BG:DS01759.2 (Uncharacterized protein, isoform A) in Drosophila melanogaster

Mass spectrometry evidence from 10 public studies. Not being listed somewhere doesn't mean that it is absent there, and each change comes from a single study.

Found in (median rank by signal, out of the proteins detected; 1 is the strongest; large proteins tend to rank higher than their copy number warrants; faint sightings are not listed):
- prepupa | rank 1400 of 6900 (1 study)
- whole body | rank 1200 of 4300 (2 studies, 950 to 1400)
- larva | rank 1300 of 5100 (2 studies, 750 to 1800)
- flight muscle | rank 890 of 2200 (1 study)
- head | rank 1600 of 5100 (2 studies, 1500 to 1700)
- testis | rank 1900 of 5700 (1 study)

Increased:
- P. entomophila infection (16 h) vs uninfected [dissected guts of adult female Drosophila melanogaster]: 3.3-fold (n=5)
- salm knockdown vs wild type [indirect flight muscles of adult Drosophila melanogaster]: 2.9-fold (n=2)
- POLγ exonuclease-deficient mtDNA mutator vs tamas wild-type control [whole third instar Drosophila melanogaster larvae]: 2.9-fold (n=4)
- Lsp2 knockdown vs control [Drosophila melanogaster prepupae]: 2.3-fold (n=6)

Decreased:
- heterozygous atg2 mutation vs mtDNA mutator alone [whole third instar Drosophila melanogaster larvae]: 1.6-fold (n=4)
- heterozygous dilp1 mutation vs mtDNA mutator alone [whole third instar Drosophila melanogaster larvae]: 1.6-fold (n=4)

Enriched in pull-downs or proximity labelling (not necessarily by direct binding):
- meta-loop anchor L34_A39 DNA vs control DNA pull-down [DNA pull-downs of in vitro assembled chromatin from Drosophila melanogaster embryo extract incubated with adult head nuclear extract]: 2-fold (n=3)